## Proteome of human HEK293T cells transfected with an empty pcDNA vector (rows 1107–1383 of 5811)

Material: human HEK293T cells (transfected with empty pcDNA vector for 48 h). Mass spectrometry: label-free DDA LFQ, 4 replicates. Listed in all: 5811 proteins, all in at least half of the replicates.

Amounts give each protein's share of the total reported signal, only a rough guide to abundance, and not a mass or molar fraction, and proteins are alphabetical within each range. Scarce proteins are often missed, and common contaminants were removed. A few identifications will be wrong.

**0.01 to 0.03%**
symbol	accession	description
AASS	Q9UDR5	Alpha-aminoadipic semialdehyde synthase, mitochondrial
AATF	Q9NY61	Protein AATF
ACAA1	P09110	3-ketoacyl-CoA thiolase, peroxisomal
ACADSB	P45954	Short/branched chain specific acyl-CoA dehydrogenase, mitochondrial
ACBD3	Q9H3P7	Golgi resident protein GCP60
ACSL4	O60488	Long-chain-fatty-acid--CoA ligase 4
ADH5	P11766	Alcohol dehydrogenase class-3
ADSL	P30566	Adenylosuccinate lyase
ADSS2	P30520	Adenylosuccinate synthetase isozyme 2
AK3	Q9UIJ7	GTP:AMP phosphotransferase AK3, mitochondrial
ALDH3A2	P51648	Aldehyde dehydrogenase family 3 member A2
ALDH6A1	Q02252	Methylmalonate-semialdehyde/malonate-semialdehyde dehydrogenase [acylating], mitochondrial
AP2A2	O94973	AP-2 complex subunit alpha-2
AP3D1	O14617	AP-3 complex subunit delta-1
ARPC1A	Q92747	Actin-related protein 2/3 complex subunit 1A
ARPC2	O15144	Actin-related protein 2/3 complex subunit 2
ATAD1	Q8NBU5	Outer mitochondrial transmembrane helix translocase
ATL3	Q6DD88	Atlastin-3
ATP2B1	P20020	Plasma membrane calcium-transporting ATPase 1
ATP5MF	P56134	ATP synthase F(0) complex subunit f, mitochondrial
BASP1	P80723	Brain acid soluble protein 1
BCS1L	Q9Y276	Mitochondrial chaperone BCS1
BOLA2	Q9H3K6	BolA-like protein 2
BYSL	Q13895	Bystin
BZW1	Q7L1Q6	eIF5-mimic protein 2
BZW2	Q9Y6E2	eIF5-mimic protein 1
CADM1	Q9BY67	Cell adhesion molecule 1
CALD1	Q05682	Caldesmon
CDC73	Q6P1J9	Parafibromin
CENPV	Q7Z7K6	Centromere protein V
CHCHD2/CHCHD2P9	Q9Y6H1	Coiled-coil-helix-coiled-coil-helix domain-containing protein 2
CISD2	Q8N5K1	CDGSH iron-sulfur domain-containing protein 2
CLINT1	Q14677	Clathrin interactor 1
CLPTM1	O96005	Putative lipid scramblase CLPTM1
CNN3	Q15417	Calponin-3
CNOT1	A5YKK6	CCR4-NOT transcription complex subunit 1
COA6	Q5JTJ3	Cytochrome c oxidase assembly factor 6 homolog
COA7	Q96BR5	Cytochrome c oxidase assembly factor 7
COIL	P38432	Coilin
COPS3	Q9UNS2	COP9 signalosome complex subunit 3
COPS4	Q9BT78	COP9 signalosome complex subunit 4
COX17	Q14061	Cytochrome c oxidase copper chaperone
CPSF1	Q10570	Cleavage and polyadenylation specificity factor subunit 1
CPSF2	Q9P2I0	Cleavage and polyadenylation specificity factor subunit 2
CPSF3	Q9UKF6	Cleavage and polyadenylation specificity factor subunit 3
CPSF7	Q8N684	Cleavage and polyadenylation specificity factor subunit 7
CPVL	Q9H3G5	Probable serine carboxypeptidase CPVL
CSNK2A2	P19784	Casein kinase II subunit alpha'
CSTF1	Q05048	Cleavage stimulation factor subunit 1
CSTF2	P33240	Cleavage stimulation factor subunit 2
CSTF3	Q12996	Cleavage stimulation factor subunit 3
CTCF	P49711	Transcriptional repressor CTCF
CTNNBL1	Q8WYA6	Beta-catenin-like protein 1
CYB5A	P00167	Cytochrome b5
DBI	P07108	Acyl-CoA-binding protein
DDX10	Q13206	Probable ATP-dependent RNA helicase DDX10
DDX52	Q9Y2R4	Probable ATP-dependent RNA helicase DDX52
DDX56	Q9NY93	Probable ATP-dependent RNA helicase DDX56
DHCR24	Q15392	Delta(24)-sterol reductase
DIAPH1	O60610	Protein diaphanous homolog 1
DNAJB1	P25685	DnaJ homolog subfamily B member 1
DNAJC8	O75937	DnaJ homolog subfamily C member 8
DRG1	Q9Y295	Developmentally-regulated GTP-binding protein 1
DYNC1I2	Q13409	Cytoplasmic dynein 1 intermediate chain 2
DYNC1LI1	Q9Y6G9	Cytoplasmic dynein 1 light intermediate chain 1
DYNLL1	P63167	Dynein light chain 1, cytoplasmic
EIF1AX/EIF1AY	P47813	Eukaryotic translation initiation factor 1A, X-chromosomal
EIF2A	Q9BY44	Eukaryotic translation initiation factor 2A
EIF3J	O75822	Eukaryotic translation initiation factor 3 subunit J
EIF3K	Q9UBQ5	Eukaryotic translation initiation factor 3 subunit K
EIF3M	Q7L2H7	Eukaryotic translation initiation factor 3 subunit M
ELOC	Q15369	Elongin-C
EMG1	Q92979	Ribosomal RNA small subunit methyltransferase NEP1
FABP5	Q01469	Fatty acid-binding protein 5
FASTKD5	Q7L8L6	FAST kinase domain-containing protein 5, mitochondrial
FAU	P62861	Ubiquitin-like FUBI-ribosomal protein eS30 fusion protein
FDFT1	P37268	Squalene synthase
FIP1L1	Q6UN15	Pre-mRNA 3'-end-processing factor FIP1
FKBP1A	P62942	Peptidyl-prolyl cis-trans isomerase FKBP1A
FKBP2	P26885	Peptidyl-prolyl cis-trans isomerase FKBP2
FKBP8	Q14318	Peptidyl-prolyl cis-trans isomerase FKBP8
FLOT1	O75955	Flotillin-1
G6PD	P11413	Glucose-6-phosphate 1-dehydrogenase
GAR1	Q9NY12	H/ACA ribonucleoprotein complex subunit 1
GDI1	P31150	Rab GDP dissociation inhibitor alpha
GEMIN5	Q8TEQ6	Gem-associated protein 5
GLOD4	Q9HC38	Glyoxalase domain-containing protein 4
GLRX3	O76003	Glutaredoxin-3
GLYR1	Q49A26	Cytokine-like nuclear factor N-PAC
GNS	P15586	N-acetylglucosamine-6-sulfatase
GOLGA2	Q08379	Golgin subfamily A member 2
GRHPR	Q9UBQ7	Glyoxylate reductase/hydroxypyruvate reductase
GSPT1	P15170	Eukaryotic peptide chain release factor GTP-binding subunit ERF3A
GSTO1	P78417	Glutathione S-transferase omega-1
GTF3C4	Q9UKN8	General transcription factor 3C polypeptide 4
HARS1	P12081	Histidine--tRNA ligase, cytoplasmic
HERC2	O95714	E3 ubiquitin-protein ligase HERC2
HIBCH	Q6NVY1	3-hydroxyisobutyryl-CoA hydrolase, mitochondrial
HM13	Q8TCT9	Signal peptide peptidase
HMGCS1	Q01581	Hydroxymethylglutaryl-CoA synthase, cytoplasmic
HTATSF1	O43719	17S U2 SnRNP complex component HTATSF1
IGF2BP2	Q9Y6M1	Insulin-like growth factor 2 mRNA-binding protein 2
IGF2BP3	O00425	Insulin-like growth factor 2 mRNA-binding protein 3
KNOP1	Q1ED39	Lysine-rich nucleolar protein 1
KPNA4	O00629	Importin subunit alpha-3
LAMC1	P11047	Laminin subunit gamma-1
LAMTOR1	Q6IAA8	Ragulator complex protein LAMTOR1
LIG3	P49916	DNA ligase 3
LRPAP1	P30533	Alpha-2-macroglobulin receptor-associated protein
LSM4	Q9Y4Z0	U6 snRNA-associated Sm-like protein LSm4
LYRM7	Q5U5X0	Complex III assembly factor LYRM7
MAVS	Q7Z434	Mitochondrial antiviral-signaling protein
MCAT	Q8IVS2	Malonyl-CoA-acyl carrier protein transacylase, mitochondrial
METAP1	P53582	Methionine aminopeptidase 1
MGME1	Q9BQP7	Mitochondrial genome maintenance exonuclease 1
MMAB	Q96EY8	Corrinoid adenosyltransferase MMAB
MMUT	P22033	Methylmalonyl-CoA mutase, mitochondrial
MRE11	P49959	Double-strand break repair protein MRE11
MRPL15	Q9P015	Large ribosomal subunit protein uL15m
MRPL16	Q9NX20	Large ribosomal subunit protein uL16m
MRPL19	P49406	Large ribosomal subunit protein bL19m
MRPL24	Q96A35	Large ribosomal subunit protein uL24m
MRPL38	Q96DV4	Large ribosomal subunit protein mL38
MRPL4	Q9BYD3	Large ribosomal subunit protein uL4m
MRPL50	Q8N5N7	Large ribosomal subunit protein mL50
MRPS23	Q9Y3D9	Small ribosomal subunit protein mS23
MRPS25	P82663	Small ribosomal subunit protein mS25
MRPS5	P82675	Small ribosomal subunit protein uS5m
MTPN	P58546	Myotrophin
MYO1C	O00159	Unconventional myosin-Ic
NAA10	P41227	N-alpha-acetyltransferase 10
NANS	Q9NR45	N-acetylneuraminate-9-phosphate synthase
NAPA	P54920	Alpha-soluble NSF attachment protein
NCAPD2	Q15021	Condensin complex subunit 1
NCAPH	Q15003	Condensin complex subunit 2
NDUFA12	Q9UI09	NADH dehydrogenase [ubiquinone] 1 alpha subcomplex subunit 12
NDUFA13	Q9P0J0	NADH dehydrogenase [ubiquinone] 1 alpha subcomplex subunit 13
NDUFA5	Q16718	NADH dehydrogenase [ubiquinone] 1 alpha subcomplex subunit 5
NDUFA6	P56556	NADH dehydrogenase [ubiquinone] 1 alpha subcomplex subunit 6
NDUFAF4	Q9P032	NADH dehydrogenase [ubiquinone] 1 alpha subcomplex assembly factor 4
NDUFB11	Q9NX14	NADH dehydrogenase [ubiquinone] 1 beta subcomplex subunit 11, mitochondrial
NDUFB9	Q9Y6M9	NADH dehydrogenase [ubiquinone] 1 beta subcomplex subunit 9
NDUFS5	O43920	NADH dehydrogenase [ubiquinone] iron-sulfur protein 5
NDUFS6	O75380	NADH dehydrogenase [ubiquinone] iron-sulfur protein 6, mitochondrial
NDUFS8	O00217	NADH dehydrogenase [ubiquinone] iron-sulfur protein 8, mitochondrial
NENF	Q9UMX5	Neudesin
NFS1	Q9Y697	Cysteine desulfurase
NGDN	Q8NEJ9	Neuroguidin
NHP2	Q9NX24	H/ACA ribonucleoprotein complex subunit 2
NIP7	Q9Y221	60S ribosome subunit biogenesis protein NIP7 homolog
NIPSNAP2	O75323	Protein NipSnap homolog 2
NOL10	Q9BSC4	Nucleolar protein 10
NOP53	Q9NZM5	Ribosome biogenesis protein NOP53
NSA2	O95478	Ribosome biogenesis protein NSA2 homolog
NSFL1C	Q9UNZ2	NSFL1 cofactor p47
NUDT21	O43809	Cleavage and polyadenylation specificity factor subunit 5
NUP160	Q12769	Nuclear pore complex protein Nup160
NUP188	Q5SRE5	Nucleoporin NUP188
NUP35	Q8NFH5	Nucleoporin NUP35
NUP54	Q7Z3B4	Nucleoporin p54
NUP85	Q9BW27	Nuclear pore complex protein Nup85
NVL	O15381	Nuclear valosin-containing protein-like
OCIAD1	Q9NX40	OCIA domain-containing protein 1
OGT	O15294	UDP-N-acetylglucosamine--peptide N-acetylglucosaminyltransferase 110 kDa subunit
OTUB1	Q96FW1	Ubiquitin thioesterase OTUB1
P4HA1	P13674	Prolyl 4-hydroxylase subunit alpha-1
PAK2	Q13177	Serine/threonine-protein kinase PAK 2
PALS2	Q9NZW5	Protein PALS2
PCYOX1	Q9UHG3	Prenylcysteine oxidase 1
PDE12	Q6L8Q7	2',5'-phosphodiesterase 12
PDS5B	Q9NTI5	Sister chromatid cohesion protein PDS5 homolog B
PEX14	O75381	Peroxisomal membrane protein PEX14
PGM1	P36871	Phosphoglucomutase-1
PGRMC2	O15173	Membrane-associated progesterone receptor component 2
PHF3	Q92576	PHD finger protein 3
PHF5A	Q7RTV0	PHD finger-like domain-containing protein 5A
PHIP	Q8WWQ0	PH-interacting protein
PITPNB	P48739	Phosphatidylinositol transfer protein beta isoform
PKN2	Q16513	Serine/threonine-protein kinase N2
PLIN3	O60664	Perilipin-3
POLDIP2	Q9Y2S7	Polymerase delta-interacting protein 2
POLRMT	O00411	DNA-directed RNA polymerase, mitochondrial
PPIH	O43447	Peptidyl-prolyl cis-trans isomerase H
PPIL1	Q9Y3C6	Peptidyl-prolyl cis-trans isomerase-like 1
PPP1CA	P62136	Serine/threonine-protein phosphatase PP1-alpha catalytic subunit
PPT1	P50897	Palmitoyl-protein thioesterase 1
PQBP1	O60828	Polyglutamine-binding protein 1
PRRC2A	P48634	Protein PRRC2A
PSMA2	P25787	Proteasome subunit alpha type-2
PSMB2	P49721	Proteasome subunit beta type-2
PSMB4	P28070	Proteasome subunit beta type-4
PSMB5	P28074	Proteasome subunit beta type-5
PSMB7	Q99436	Proteasome subunit beta type-7
PSMD12	O00232	26S proteasome non-ATPase regulatory subunit 12
PSMD4	P55036	26S proteasome non-ATPase regulatory subunit 4
PSMD7	P51665	26S proteasome non-ATPase regulatory subunit 7
PTK7	Q13308	Inactive tyrosine-protein kinase 7
PTPRF	P10586	Receptor-type tyrosine-protein phosphatase F
PWP1	Q13610	Periodic tryptophan protein 1 homolog
PYGL	P06737	Glycogen phosphorylase, liver form
RAB10	P61026	Ras-related protein Rab-10
RAB1A	P62820	Ras-related protein Rab-1A
RAB2A	P61019	Ras-related protein Rab-2A
RAB35	Q15286	Ras-related protein Rab-35
RAC1/RAC2	P63000	Ras-related C3 botulinum toxin substrate 1
RAP1B/RAP1BL	P61224	Ras-related protein Rap-1b
RBBP6	Q7Z6E9	E3 ubiquitin-protein ligase RBBP6
RBM10	P98175	RNA-binding protein 10
RBM15	Q96T37	RNA-binding protein 15
RBM17	Q96I25	Splicing factor 45
RBM26	Q5T8P6	RNA-binding protein 26
RBM4	Q9BWF3	RNA-binding protein 4
RDH11	Q8TC12	Retinol dehydrogenase 11
REEP5	Q00765	Receptor expression-enhancing protein 5
RFC2	P35250	Replication factor C subunit 2
RFC3	P40938	Replication factor C subunit 3
RNPEP	Q9H4A4	Aminopeptidase B
RPA2	P15927	Replication protein A 32 kDa subunit
RPL7L1	Q6DKI1	Ribosomal protein uL30-like
RPRD2	Q5VT52	Regulation of nuclear pre-mRNA domain-containing protein 2
RRM1	P23921	Ribonucleoside-diphosphate reductase large subunit
RRP9	O43818	U3 small nucleolar RNA-interacting protein 2
RSF1	Q96T23	Remodeling and spacing factor 1
RTRAF	Q9Y224	RNA transcription, translation and transport factor protein
SAE1	Q9UBE0	SUMO-activating enzyme subunit 1
SCML2	Q9UQR0	Sex comb on midleg-like protein 2
SDF2L1	Q9HCN8	Stromal cell-derived factor 2-like protein 1
SEC23A	Q15436	Protein transport protein Sec23A
SEC31A	O94979	Protein transport protein Sec31A
SEPTIN9	Q9UHD8	Septin-9
SF3A2	Q15428	Splicing factor 3A subunit 2
SKP1	P63208	S-phase kinase-associated protein 1
SLC12A2	P55011	Solute carrier family 12 member 2
SLC25A10	Q9UBX3	Mitochondrial dicarboxylate carrier
SLC25A24	Q6NUK1	Mitochondrial adenyl nucleotide antiporter SLC25A24
SMARCB1	Q12824	SWI/SNF-related matrix-associated actin-dependent regulator of chromatin subfamily B member 1
SMARCC2	Q8TAQ2	SWI/SNF complex subunit SMARCC2
SMARCE1	Q969G3	SWI/SNF-related matrix-associated actin-dependent regulator of chromatin subfamily E member 1
SMNDC1	O75940	Survival of motor neuron-related-splicing factor 30
SNRPB2	P08579	U2 small nuclear ribonucleoprotein B''
SNRPE	P62304	Small nuclear ribonucleoprotein E
SNX2	O60749	Sorting nexin-2
SPCS2	Q15005	Signal peptidase complex subunit 2
SPTBN2	O15020	Spectrin beta chain, non-erythrocytic 2
SRCAP	Q6ZRS2	Helicase SRCAP
SRI	P30626	Sorcin
SRM	P19623	Spermidine synthase
SRSF10	O75494	Serine/arginine-rich splicing factor 10
SRSF5	Q13243	Serine/arginine-rich splicing factor 5
SYAP1	Q96A49	Synapse-associated protein 1
TACO1	Q9BSH4	Translational activator of cytochrome c oxidase 1
TASOR	Q9UK61	Protein TASOR
TBL2	Q9Y4P3	Transducin beta-like protein 2
TBRG4	Q969Z0	FAST kinase domain-containing protein 4
THOC1	Q96FV9	THO complex subunit 1
TM9SF3	Q9HD45	Transmembrane 9 superfamily member 3
TMED2	Q15363	Transmembrane emp24 domain-containing protein 2
TMEM109	Q9BVC6	Voltage-gated monoatomic cation channel TMEM109
TMEM43	Q9BTV4	Transmembrane protein 43
TOMM20	Q15388	Mitochondrial import receptor subunit TOM20 homolog
TRA2A	Q13595	Transformer-2 protein homolog alpha
TRRAP	Q9Y4A5	Transformation/transcription domain-associated protein
TTC1	Q99614	Tetratricopeptide repeat protein 1
TUBB4B	P68371	Tubulin beta-4B chain
TXN2	Q99757	Thioredoxin, mitochondrial
UBE2M	P61081	NEDD8-conjugating enzyme Ubc12
UBXN1	Q04323	UBX domain-containing protein 1
UCHL3	P15374	Ubiquitin carboxyl-terminal hydrolase isozyme L3
UMPS	P11172	Uridine 5'-monophosphate synthase
USP14	P54578	Ubiquitin carboxyl-terminal hydrolase 14
UTP4	Q969X6	U3 small nucleolar RNA-associated protein 4 homolog
WDR33	Q9C0J8	pre-mRNA 3' end processing protein WDR33
WDR46	O15213	WD repeat-containing protein 46
WDR6	Q9NNW5	tRNA (34-2'-O)-methyltransferase regulator WDR6
ZC3H18	Q86VM9	Zinc finger CCCH domain-containing protein 18
ZW10	O43264	Centromere/kinetochore protein zw10 homolog
ZYX	Q15942	Zyxin